== UBC (Polyubiquitin-C), Sus scrofa ==

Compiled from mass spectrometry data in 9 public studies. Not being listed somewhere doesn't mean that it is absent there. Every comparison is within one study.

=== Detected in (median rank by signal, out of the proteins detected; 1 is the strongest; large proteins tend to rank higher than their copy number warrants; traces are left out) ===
proximal colon — rank 15 of 3500 (1 study)
cecum — rank 28 of 3500 (1 study)
ileum — rank 27 of 3300 (1 study)
distal colon — rank 40 of 3200 (1 study)
jejunum — rank 42 of 3500 (1 study)
stomach pylorus — rank 51 of 3000 (1 study)
skeletal muscle — rank 35 of 780 (1 study)
duodenum — rank 78 of 3500 (1 study)
stomach fundus — rank 72 of 2400 (1 study)
heart — rank 170 of 2400 (1 study)
vocal fold — rank 200 of 1600 (1 study)
sperm — rank 240 of 1800 (1 study)
small intestine submucosa — rank 220 of 1300 (1 study)
pancreas — rank 3100 of 6900 (1 study)

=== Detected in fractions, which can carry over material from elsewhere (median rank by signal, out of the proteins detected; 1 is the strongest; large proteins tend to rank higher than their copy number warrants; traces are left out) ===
seminal plasma, extracellular vesicles — rank 49 of 1700 (3 studies, 47 to 51)